== Proteome of unstimulated human preterm infant-derived intestinal epithelial organoid monolayers (rows 1–351 of 6331) ==

Intestinal epithelial organoids were grown from stem cells in ileal tissue surgically resected from a preterm infant, then spread into monolayers on permeable supports. The monolayers sat in an anaerobic co-culture system with oxygen on the basolateral side only, mimicking the oxygen gradient across the gut lining. This untreated condition served as the baseline for a 24 h experiment with bacterial stimuli.

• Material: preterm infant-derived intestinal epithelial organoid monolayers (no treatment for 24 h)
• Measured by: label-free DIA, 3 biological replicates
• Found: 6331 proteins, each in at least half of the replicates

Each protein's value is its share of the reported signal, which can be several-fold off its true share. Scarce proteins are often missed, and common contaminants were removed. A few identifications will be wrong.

• FABP1 Fatty acid-binding protein, liver: 5.5%
• KRT8 Keratin, type II cytoskeletal 8: 4.6%
• POTEF/POTEI/ACTG1 POTE ankyrin domain family member F: 3.4%
• GAPDH Glyceraldehyde-3-phosphate dehydrogenase: 3.3%
• ACTG1 Actin, cytoplasmic 2: 3%
• H4C1 Histone H4: 2.3%
• H2AX/H2AC21 Histone H2AX: 1.9%
• H2BC12L/H2BC5 Histone H2B type F-S: 1.8%
• KRT19 Keratin, type I cytoskeletal 19: 1.3%
• H2AC7/H2AC6 Histone H2A type 1-D: 1.2%
• ALDOA Fructose-bisphosphate aldolase A: 1.1%
• PGK1 Phosphoglycerate kinase 1: 1.1%
• LGALS4 Galectin-4: 1%
• ANXA2 Annexin A2: 0.93%
• H3-7 Histone H3-7: 0.91%
• ENO1 Alpha-enolase: 0.85%
• AGR2 Anterior gradient protein 2 homolog: 0.77%
• KRT18 Keratin, type I cytoskeletal 18: 0.76%
• PKM Pyruvate kinase PKM: 0.76%
• LDHA L-lactate dehydrogenase A chain: 0.69%
• LGALS3 Galectin-3: 0.6%
• KRT20 Keratin, type I cytoskeletal 20: 0.59%
• TUBA1C Tubulin alpha-1C chain: 0.59%
• HSP90B1 Endoplasmin: 0.58%
• RPS27A/UBA52 Ubiquitin-ribosomal protein eS31 fusion protein: 0.57%
• EEF1A1/EEF1A1P5 Elongation factor 1-alpha 1: 0.55%
• TPI1 Triosephosphate isomerase: 0.45%
• GSTP1 Glutathione S-transferase P: 0.45%
• HSPA5 Endoplasmic reticulum chaperone BiP: 0.44%
• TUBA4A/TUBA1C/TUBA8 Tubulin alpha-4A chain: 0.42%
• CES2 Cocaine esterase: 0.41%
• PDIA3 Protein disulfide-isomerase A3: 0.39%
• GPI Glucose-6-phosphate isomerase: 0.37%
• VDAC1 Non-selective voltage-gated ion channel VDAC1: 0.37%
• ATP5F1A ATP synthase F(1) complex subunit alpha, mitochondrial: 0.36%
• CFL1 Cofilin-1: 0.36%
• H3C1/H3-3A/H3-4/… Histone H3.1: 0.36%
• PPIA Peptidyl-prolyl cis-trans isomerase A: 0.36%
• HSPA8 Heat shock cognate 71 kDa protein: 0.35%
• MIF Macrophage migration inhibitory factor: 0.34%
• TUBB4B Tubulin beta-4B chain: 0.33%
• ATP5F1B ATP synthase F(1) complex subunit beta, mitochondrial: 0.33%
• P4HB Protein disulfide-isomerase: 0.32%
• NDRG1 Protein NDRG1: 0.31%
• ATP1B1 Sodium/potassium-transporting ATPase subunit beta-1: 0.31%
• CLIC1 Chloride intracellular channel protein 1: 0.31%
• PFN1 Profilin-1: 0.31%
• PGAM1 Phosphoglycerate mutase 1: 0.3%
• PRDX2 Peroxiredoxin-2: 0.29%
• PRSS1 Serine protease 1: 0.28%
• YWHAZ 14-3-3 protein zeta/delta: 0.27%
• HSPD1 60 kDa heat shock protein, mitochondrial: 0.25%
• VIL1 Villin-1: 0.24%
• HSD17B12 Very-long-chain 3-oxoacyl-CoA reductase: 0.24%
• TUBB/TUBB4B/TUBB2A Tubulin beta chain: 0.23%
• CTSD Cathepsin D: 0.22%
• ENO3 Beta-enolase: 0.21%
• ANXA4 Annexin A4: 0.21%
• PDIA6 Protein disulfide-isomerase A6: 0.21%
• KRT7 Keratin, type II cytoskeletal 7: 0.2%
• MYH9 Myosin-9: 0.2%
• SERPINB6 Serpin B6: 0.19%
• FLNB Filamin-B: 0.19%
• ERO1A ERO1-like protein alpha: 0.19%
• SERPINB1 Leukocyte elastase inhibitor: 0.19%
• HSPA1L Heat shock 70 kDa protein 1-like: 0.19%
• CALR Calreticulin: 0.19%
• TSPAN8 Tetraspanin-8: 0.18%
• MTTP Microsomal triglyceride transfer protein large subunit: 0.18%
• ACTN4 Alpha-actinin-4: 0.18%
• CDH17 Cadherin-17: 0.17%
• MYL12B/MYL12A Myosin regulatory light chain 12B: 0.17%
• HSPA6 Heat shock 70 kDa protein 6: 0.17%
• H1-4/H1-3/H1-2 Histone H1.4: 0.16%
• MYL9 Myosin regulatory light polypeptide 9: 0.16%
• ALDOB Fructose-bisphosphate aldolase B: 0.16%
• S100A6 Protein S100-A6: 0.16%
• CAP1 Adenylyl cyclase-associated protein 1: 0.16%
• S100A10 Protein S100-A10: 0.15%
• VDAC2 Non-selective voltage-gated ion channel VDAC2: 0.15%
• ATP1A1 Sodium/potassium-transporting ATPase subunit alpha-1: 0.15%
• ALDH1A1 Aldehyde dehydrogenase 1A1: 0.15%
• MDH2 Malate dehydrogenase, mitochondrial: 0.15%
• MYL6B/MYL6 Myosin light chain 6B: 0.15%
• HADHA Trifunctional enzyme subunit alpha, mitochondrial: 0.15%
• PRDX6 Peroxiredoxin-6: 0.14%
• HSD17B2 17-beta-hydroxysteroid dehydrogenase type 2: 0.14%
• TAGLN2 Transgelin-2: 0.14%
• EZR Ezrin: 0.14%
• IDH2 Isocitrate dehydrogenase [NADP], mitochondrial: 0.13%
• SLC25A3 Solute carrier family 25 member 3: 0.13%
• ANXA3 Annexin A3: 0.13%
• GSTO1 Glutathione S-transferase omega-1: 0.13%
• PLS1 Plastin-1: 0.13%
• EBP 3-beta-hydroxysteroid-Delta(8),Delta(7)-isomerase: 0.13%
• EEF2 Elongation factor 2: 0.13%
• HSP90AB1 Heat shock protein HSP 90-beta: 0.12%
• ANPEP Aminopeptidase N: 0.12%
• LMNA Prelamin-A/C: 0.12%
• PRDX1 Peroxiredoxin-1: 0.12%
• ANXA5 Annexin A5: 0.12%
• IDH1 Isocitrate dehydrogenase [NADP] cytoplasmic: 0.12%
• EPCAM Epithelial cell adhesion molecule: 0.12%
• FASN Fatty acid synthase: 0.11%
• ACAT2 Acetyl-CoA acetyltransferase, cytosolic: 0.11%
• H2BC17/H2BC3/H2BC20P/… Histone H2B type 1-O: 0.11%
• MYL6 Myosin light polypeptide 6: 0.11%
• CSTB Cystatin-B: 0.11%
• PPIB Peptidyl-prolyl cis-trans isomerase B: 0.11%
• ACSL5 Long-chain-fatty-acid--CoA ligase 5: 0.11%
• GANAB Neutral alpha-glucosidase AB: 0.11%
• PDIA4 Protein disulfide-isomerase A4: 0.1%
• YWHAE 14-3-3 protein epsilon: 0.1%
• MYH14 Myosin-14: 0.1%
• PRDX3 Thioredoxin-dependent peroxide reductase, mitochondrial: 0.1%
• RPN1 Dolichyl-diphosphooligosaccharide--protein glycosyltransferase subunit 1: 0.1%
• CYP2S1 Cytochrome P450 2S1: 0.1%
• ATP5MF ATP synthase F(0) complex subunit f, mitochondrial: 0.1%
• MYL1/MYL3 Myosin light chain 1/3, skeletal muscle isoform: 0.099%
• MVP Major vault protein: 0.098%
• ANXA10 Annexin A10: 0.097%
• CBR1 Carbonyl reductase [NADPH] 1: 0.096%
• GSN Gelsolin: 0.095%
• DHCR7 7-dehydrocholesterol reductase: 0.092%
• DDOST Dolichyl-diphosphooligosaccharide--protein glycosyltransferase 48 kDa subunit: 0.091%
• ETFB Electron transfer flavoprotein subunit beta: 0.091%
• CLTC Clathrin heavy chain 1: 0.09%
• CANX Calnexin: 0.09%
• HSPE1 10 kDa heat shock protein, mitochondrial: 0.088%
• PGRMC1 Membrane-associated progesterone receptor component 1: 0.087%
• GPA33 Cell surface A33 antigen: 0.086%
• CKB Creatine kinase B-type: 0.085%
• ARF3/ARF1 ADP-ribosylation factor 3: 0.083%
• MGST3 Glutathione S-transferase 3, mitochondrial: 0.083%
• RPLP2 Large ribosomal subunit protein P2: 0.083%
• BSG Basigin: 0.082%
• H1-0 Histone H1.0: 0.08%
• ACADVL Very long-chain specific acyl-CoA dehydrogenase, mitochondrial: 0.08%
• NHERF1 Na(+)/H(+) exchange regulatory cofactor NHE-RF1: 0.08%
• TKT Transketolase: 0.078%
• CA9 Carbonic anhydrase 9: 0.078%
• TXN Thioredoxin: 0.078%
• COPB1 Coatomer subunit beta: 0.077%
• SLC25A1 Tricarboxylate transport protein, mitochondrial: 0.077%
• CKMT1A Creatine kinase U-type, mitochondrial: 0.077%
• ARF1 ADP-ribosylation factor 1: 0.077%
• SLC25A24 Mitochondrial adenyl nucleotide antiporter SLC25A24: 0.077%
• PRDX5 Peroxiredoxin-5, mitochondrial: 0.076%
• ARPC4 Actin-related protein 2/3 complex subunit 4: 0.075%
• AKR1A1 Aldo-keto reductase family 1 member A1: 0.074%
• PRKCSH Glucosidase 2 subunit beta: 0.074%
• SURF4 Surfeit locus protein 4: 0.074%
• GNB3/GNB1/GNB2 Guanine nucleotide-binding protein G(I)/G(S)/G(T) subunit beta-3: 0.074%
• P4HA1 Prolyl 4-hydroxylase subunit alpha-1: 0.074%
• HSPA9 Stress-70 protein, mitochondrial: 0.073%
• ECH1 Delta(3,5)-Delta(2,4)-dienoyl-CoA isomerase, mitochondrial: 0.072%
• COLGALT1 Procollagen galactosyltransferase 1: 0.072%
• NME1/NME2 Nucleoside diphosphate kinase A: 0.071%
• RPL30 Large ribosomal subunit protein eL30: 0.071%
• ATP5PO ATP synthase peripheral stalk subunit OSCP, mitochondrial: 0.071%
• ETHE1 Persulfide dioxygenase ETHE1, mitochondrial: 0.07%
• PFKP ATP-dependent 6-phosphofructokinase, platelet type: 0.07%
• CBR3/CBR1 Carbonyl reductase [NADPH] 3: 0.07%
• SCP2 Sterol carrier protein 2: 0.069%
• CDC42 Cell division control protein 42 homolog: 0.069%
• CYB5R3 NADH-cytochrome b5 reductase 3: 0.069%
• RAP1B/RAP1A Ras-related protein Rap-1b: 0.069%
• HSPA1A/HSPA1B Heat shock 70 kDa protein 1A: 0.068%
• RAN GTP-binding nuclear protein Ran: 0.068%
• DIP2B Disco-interacting protein 2 homolog B: 0.068%
• MDH1 Malate dehydrogenase, cytoplasmic: 0.068%
• AHNAK Neuroblast differentiation-associated protein AHNAK: 0.067%
• GFPT1 Glutamine--fructose-6-phosphate aminotransferase [isomerizing] 1: 0.067%
• MGST2 Microsomal glutathione S-transferase 2: 0.067%
• SLC25A5/SLC25A4/SLC25A6 ADP/ATP translocase 2: 0.066%
• FDPS Farnesyl pyrophosphate synthase: 0.066%
• LDHB L-lactate dehydrogenase B chain: 0.066%
• RPSA Small ribosomal subunit protein uS2: 0.066%
• HNRNPA2B1 Heterogeneous nuclear ribonucleoproteins A2/B1: 0.066%
• HNRNPK Heterogeneous nuclear ribonucleoprotein K: 0.065%
• CTSB Cathepsin B: 0.065%
• ARF4 ADP-ribosylation factor 4: 0.065%
• CMPK1 UMP-CMP kinase: 0.064%
• MT-CO2 Cytochrome c oxidase subunit 2: 0.064%
• TST Thiosulfate sulfurtransferase: 0.063%
• H1-5 Histone H1.5: 0.063%
• ARHGDIA Rho GDP-dissociation inhibitor 1: 0.063%
• PEBP1 Phosphatidylethanolamine-binding protein 1: 0.062%
• FDFT1 Squalene synthase: 0.062%
• ETFA Electron transfer flavoprotein subunit alpha, mitochondrial: 0.062%
• COMT Catechol O-methyltransferase: 0.062%
• CDHR2 Cadherin-related family member 2: 0.062%
• LASP1 LIM and SH3 domain protein 1: 0.062%
• TXNDC17 Thioredoxin domain-containing protein 17: 0.061%
• HADHB Trifunctional enzyme subunit beta, mitochondrial: 0.061%
• RPL22 Large ribosomal subunit protein eL22: 0.06%
• HNRNPC Heterogeneous nuclear ribonucleoproteins C1/C2: 0.06%
• MACROH2A1 Core histone macro-H2A.1: 0.059%
• ERP29 Endoplasmic reticulum resident protein 29: 0.059%
• RHOC Rho-related GTP-binding protein RhoC: 0.059%
• RPL6 Large ribosomal subunit protein eL6: 0.059%
• PHB1 Prohibitin 1: 0.058%
• ATP5MG ATP synthase F(0) complex subunit g, mitochondrial: 0.058%
• YWHAG 14-3-3 protein gamma: 0.058%
• AK2 Adenylate kinase 2, mitochondrial: 0.057%
• UCHL5 Ubiquitin carboxyl-terminal hydrolase isozyme L5: 0.057%
• GALNT3 Polypeptide N-acetylgalactosaminyltransferase 3: 0.057%
• HSP90AA1 Heat shock protein HSP 90-alpha: 0.057%
• CTSE Cathepsin E: 0.056%
• SFXN1 Sideroflexin-1: 0.056%
• CEACAM5 Cell adhesion molecule CEACAM5: 0.056%
• ACLY ATP-citrate synthase: 0.056%
• ALDH2 Aldehyde dehydrogenase, mitochondrial: 0.056%
• FBXO2 F-box only protein 2: 0.055%
• TMED10 Transmembrane emp24 domain-containing protein 10: 0.055%
• HNRNPU Heterogeneous nuclear ribonucleoprotein U: 0.055%
• HSD17B4 Peroxisomal multifunctional enzyme type 2: 0.054%
• VCP Transitional endoplasmic reticulum ATPase: 0.054%
• RAB11A/RAB11B Ras-related protein Rab-11A: 0.054%
• ACO2 Aconitate hydratase, mitochondrial: 0.054%
• VDAC3 Non-selective voltage-gated ion channel VDAC3: 0.054%
• HNRNPA1 Heterogeneous nuclear ribonucleoprotein A1: 0.054%
• PHB2 Prohibitin-2: 0.053%
• LAMC1 Laminin subunit gamma-1: 0.053%
• RPS9 Small ribosomal subunit protein uS4: 0.053%
• VAT1 Synaptic vesicle membrane protein VAT-1 homolog: 0.053%
• TSPO Translocator protein: 0.053%
• TUBB6 Tubulin beta-6 chain: 0.052%
• RPN2 Dolichyl-diphosphooligosaccharide--protein glycosyltransferase subunit 2: 0.052%
• SH3BGRL3 SH3 domain-binding glutamic acid-rich-like protein 3: 0.052%
• EPPK1 Epiplakin: 0.052%
• VAPA Vesicle-associated membrane protein-associated protein A: 0.052%
• EIF5A Eukaryotic translation initiation factor 5A-1: 0.052%
• PARK7 Parkinson disease protein 7: 0.052%
• PLEC Plectin: 0.051%
• CYCS Cytochrome c: 0.05%
• CNDP2 Cytosolic non-specific dipeptidase: 0.05%
• HSD17B11 Estradiol 17-beta-dehydrogenase 11: 0.05%
• AGPAT2 1-acyl-sn-glycerol-3-phosphate acyltransferase beta: 0.05%
• PCBP1 Poly(rC)-binding protein 1: 0.05%
• CYC1 Cytochrome c1, heme protein, mitochondrial: 0.049%
• ARL6IP5 PRA1 family protein 3: 0.049%
• SCD Stearoyl-CoA desaturase: 0.049%
• ATP5PD ATP synthase peripheral stalk subunit d, mitochondrial: 0.049%
• GNA11 Guanine nucleotide-binding protein subunit alpha-11: 0.049%
• TALDO1 Transaldolase: 0.048%
• UQCRFS1 Cytochrome b-c1 complex subunit Rieske, mitochondrial: 0.048%
• MUC13 Mucin-13: 0.048%
• CPT2 Carnitine O-palmitoyltransferase 2, mitochondrial: 0.048%
• UQCRC2 Cytochrome b-c1 complex subunit 2, mitochondrial: 0.048%
• ALDH18A1 Delta-1-pyrroline-5-carboxylate synthase: 0.048%
• RPS10 Small ribosomal subunit protein eS10: 0.048%
• ACY1 Aminoacylase-1: 0.048%
• JUP Junction plakoglobin: 0.047%
• PCK1 Phosphoenolpyruvate carboxykinase, cytosolic [GTP]: 0.047%
• B2M Beta-2-microglobulin: 0.047%
• ACTR3 Actin-related protein 3: 0.047%
• TUFM Elongation factor Tu, mitochondrial: 0.046%
• ECHS1 Enoyl-CoA hydratase, mitochondrial: 0.046%
• CS Citrate synthase, mitochondrial: 0.046%
• DNM2 Dynamin-2: 0.045%
• ACAA2 3-ketoacyl-CoA thiolase, mitochondrial: 0.045%
• XPNPEP3 Xaa-Pro aminopeptidase 3: 0.045%
• H2AZ1/H2AZ2 Histone H2A.Z: 0.045%
• GDI2 Rab GDP dissociation inhibitor beta: 0.045%
• CHCHD2 Coiled-coil-helix-coiled-coil-helix domain-containing protein 2: 0.045%
• MSMO1 Methylsterol monooxygenase 1: 0.044%
• GSTM3 Glutathione S-transferase Mu 3: 0.044%
• RPL13 Large ribosomal subunit protein eL13: 0.044%
• RPL12 Large ribosomal subunit protein uL11: 0.044%
• LGALS3BP Galectin-3-binding protein: 0.044%
• UGP2 UTP--glucose-1-phosphate uridylyltransferase: 0.044%
• TM9SF3 Transmembrane 9 superfamily member 3: 0.044%
• AK4 Adenylate kinase 4, mitochondrial: 0.044%
• CTNNA1 Catenin alpha-1: 0.044%
• PRXL2A Peroxiredoxin-like 2A: 0.043%
• BCAP31 B-cell receptor-associated protein 31: 0.043%
• ARPC3 Actin-related protein 2/3 complex subunit 3: 0.043%
• TAPBP Tapasin: 0.043%
• MVD Diphosphomevalonate decarboxylase: 0.043%
• WDR1 WD repeat-containing protein 1: 0.043%
• SI Sucrase-isomaltase, intestinal: 0.043%
• SPTBN1 Spectrin beta chain, non-erythrocytic 1: 0.043%
• SULT1A3/SULT1A4 Sulfotransferase 1A3: 0.042%
• HYOU1 Hypoxia up-regulated protein 1: 0.042%
• CLTCL1/CLTC Clathrin heavy chain 2: 0.042%
• RPS5 Small ribosomal subunit protein uS7: 0.042%
• RPL18 Large ribosomal subunit protein eL18: 0.041%
• AKR7A3 Aldo-keto reductase family 7 member A3: 0.041%
• DSP Desmoplakin: 0.041%
• KPNB1 Importin subunit beta-1: 0.041%
• PNP Purine nucleoside phosphorylase: 0.041%
• TECR Very-long-chain enoyl-CoA reductase: 0.041%
• ACTR2 Actin-related protein 2: 0.041%
• RPS28 Small ribosomal subunit protein eS28: 0.041%
• RPL23 Large ribosomal subunit protein uL14: 0.04%
• SOD1 Superoxide dismutase [Cu-Zn]: 0.04%
• COPA Coatomer subunit alpha: 0.04%
• DDX39A/DDX39B ATP-dependent RNA helicase DDX39A: 0.04%
• PSME1 Proteasome activator complex subunit 1: 0.04%
• CLDN7 Claudin-7: 0.04%
• RPS13 Small ribosomal subunit protein uS15: 0.04%
• RPS3 Small ribosomal subunit protein uS3: 0.04%
• ATP5F1C ATP synthase F(1) complex subunit gamma, mitochondrial: 0.04%
• F11R Junctional adhesion molecule A: 0.04%
• PPA2 Inorganic pyrophosphatase 2, mitochondrial: 0.04%
• DSG2 Desmoglein-2: 0.04%
• ANXA11 Annexin A11: 0.04%
• SSR4 Translocon-associated protein subunit delta: 0.039%
• RPL8 Large ribosomal subunit protein uL2: 0.039%
• RPS23 Small ribosomal subunit protein uS12: 0.039%
• HK2 Hexokinase-2: 0.039%
• CAST Calpastatin: 0.039%
• RPL27A Large ribosomal subunit protein uL15: 0.039%
• TKFC Triokinase/FMN cyclase: 0.039%
• SPTAN1 Spectrin alpha chain, non-erythrocytic 1: 0.039%
• HLA-A HLA class I histocompatibility antigen, A alpha chain: 0.039%
• RPL4 Large ribosomal subunit protein uL4: 0.039%
• RPS8 Small ribosomal subunit protein eS8: 0.039%
• NMES1 Normal mucosa of esophagus-specific gene 1 protein: 0.039%
• PFKL ATP-dependent 6-phosphofructokinase, liver type: 0.039%
• ALDH1A2/ALDH1A1/ALDH2/… Retinal dehydrogenase 2: 0.038%
• RTN4 Reticulon-4: 0.038%
• RPS25 Small ribosomal subunit protein eS25: 0.038%
• AKR7A2 Aflatoxin B1 aldehyde reductase member 2: 0.038%
• GLUD1 Glutamate dehydrogenase 1, mitochondrial: 0.038%
• IDI1 Isopentenyl-diphosphate Delta-isomerase 1: 0.038%
• TMEM43 Transmembrane protein 43: 0.038%
• PTBP1 Polypyrimidine tract-binding protein 1: 0.038%
• RBP2 Retinol-binding protein 2: 0.038%
• RACK1 Small ribosomal subunit protein RACK1: 0.037%
• CCT4 T-complex protein 1 subunit delta: 0.037%
• PTGES3 Prostaglandin E synthase 3: 0.037%
• CCT8 T-complex protein 1 subunit theta: 0.037%
• DPYSL2 Dihydropyrimidinase-related protein 2: 0.037%
• RPS21 Small ribosomal subunit protein eS21: 0.037%
• SDHB Succinate dehydrogenase [ubiquinone] iron-sulfur subunit, mitochondrial: 0.037%
• SFN 14-3-3 protein sigma: 0.037%
• SRI Sorcin: 0.037%
• CAPZB F-actin-capping protein subunit beta: 0.036%
• RAB7A Ras-related protein Rab-7a: 0.036%
• PSMB2 Proteasome subunit beta type-2: 0.036%
• PDLIM1 PDZ and LIM domain protein 1: 0.036%
• MISP Mitotic interactor and substrate of PLK1: 0.036%
• CDH1 Cadherin-1: 0.036%
• PDCD6IP Programmed cell death 6-interacting protein: 0.036%
• RPL14 Large ribosomal subunit protein eL14: 0.036%
• RPLP0 Large ribosomal subunit protein uL10: 0.036%
• ARPC2 Actin-related protein 2/3 complex subunit 2: 0.036%
• LIMA1 LIM domain and actin-binding protein 1: 0.035%
• ATP2A2 Sarcoplasmic/endoplasmic reticulum calcium ATPase 2: 0.035%

Enterocyte markers rank near the top: liver-type fatty acid-binding protein (FABP1), keratins 8, 18, 19 and 20, galectin-4 and the mucus-associated protein AGR2. Glycolytic enzymes such as GAPDH, aldolase A, PGK1, enolase and lactate dehydrogenase A are also abundant. All monolayers come from a single organoid line.